Title: SAUSA300_1100, PhnB-like domain-containing protein in Staphylococcus aureus

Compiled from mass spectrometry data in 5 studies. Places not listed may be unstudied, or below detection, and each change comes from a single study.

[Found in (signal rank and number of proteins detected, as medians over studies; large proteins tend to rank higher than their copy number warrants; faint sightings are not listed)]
cultured cells  rank 800 of 1500 (5 studies, 780 to 1100)

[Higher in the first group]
cells of Staphylococcus aureus USA300 LAC grown in TSB; 16 h vs 3 h of growth: 1.9x (n=4)

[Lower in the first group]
Staphylococcus aureus JE2 (MRSA) cultures grown on agar; growth on bovine serum vs growth on BHI: 1.8x (n=5)
Staphylococcus aureus JE2 (MRSA) cultures grown on agar; growth in milk vs growth on BHI: 1.7x (n=5)